VIT_11s0052g00500 (Glutaredoxin domain-containing protein), Vitis vinifera

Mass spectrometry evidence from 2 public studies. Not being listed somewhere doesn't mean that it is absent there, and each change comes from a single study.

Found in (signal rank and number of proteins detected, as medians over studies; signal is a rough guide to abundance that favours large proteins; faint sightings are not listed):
leaf petiole; rank 190 of 3900 (1 study)
leaf petiole (Vitis vinifera with Grapevine red blotch virus); rank 300 of 4000 (1 study)
berry skin; rank 570 of 1000 (1 study)
leaf (Vitis vinifera with Grapevine red blotch virus); rank 1900 of 3000 (1 study)
leaf; rank 2000 of 2900 (1 study)